## BGN (Biglycan), Bos taurus [P21809]

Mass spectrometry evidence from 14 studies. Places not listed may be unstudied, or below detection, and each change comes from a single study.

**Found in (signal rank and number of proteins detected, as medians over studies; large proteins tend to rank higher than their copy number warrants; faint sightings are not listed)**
- long bone  #5 of 90 (1 study)
- anterior pituitary  #460 of 3800 (1 study)
- testis  #540 of 4400 (1 study)
- rumen wall  #230 of 560 (1 study)
- arcuate nucleus  #720 of 4300 (1 study)
- milk  #280 of 400 (1 study)
- rumen epithelium  #940 of 3000 (1 study)
- skeletal muscle  #630 of 940 (1 study)
- submandibular gland  #1300 of 3100 (1 study)
- myoblasts  #1900 of 4800 (1 study)
- kidney  #3300 of 5200 (1 study)

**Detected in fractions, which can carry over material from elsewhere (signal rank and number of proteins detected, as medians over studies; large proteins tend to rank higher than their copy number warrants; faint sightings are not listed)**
- bone, guanidine HCl extract  #8 of 620 (1 study)
- bone, hydroxylamine extract  #8 of 410 (1 study)
- articular cartilage, culture medium  #12 of 470 (1 study)
- bone, hydroxylamine extract of residue  #12 of 290 (1 study)
- ovarian medulla, decellularized extracellular matrix  #220 of 2200 (1 study)
- oviduct, decellularized extracellular matrix  #260 of 2500 (1 study)
- ovarian cortex, decellularized extracellular matrix  #500 of 1900 (1 study)

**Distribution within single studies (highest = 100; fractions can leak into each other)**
- ovarian medulla decellularized extracellular matrix 100, oviduct decellularized extracellular matrix 77, ovarian cortex decellularized extracellular matrix 30, endometrium decellularized extracellular matrix 17

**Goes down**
- culture medium of knee articular cartilage explants from 1-2-week-old calves | TNFα/IL-6/sIL-6R cytokines vs untreated | 2.8× (n=3)
- culture medium of knee articular cartilage explants from 1-2-week-old calves | dexamethasone vs untreated | 1.6× (n=3)

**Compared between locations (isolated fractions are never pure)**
- Bos taurus decellularized extracellular matrix | endometrium vs oviduct | 4.6× lower (n=10)
- Bos taurus decellularized extracellular matrix | ovarian cortex vs ovarian medulla | 3.1× lower (n=10)